Glycine max GLYMA_08G363800 (14_3_3 domain-containing protein)

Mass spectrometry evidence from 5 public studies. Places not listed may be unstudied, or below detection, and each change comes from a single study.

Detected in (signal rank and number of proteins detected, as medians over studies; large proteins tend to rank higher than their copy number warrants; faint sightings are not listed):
  root: #300 of 5500 (1 study)
  leaf: #260 of 4000 (2 studies, 210 to 310)
  leaf (Glycine max with Tetranychus urticae): #210 of 840 (1 study)
  radicle: #550 of 3100 (1 study)
  miso (microbial community with Glycine max): #520 of 1200 (1 study)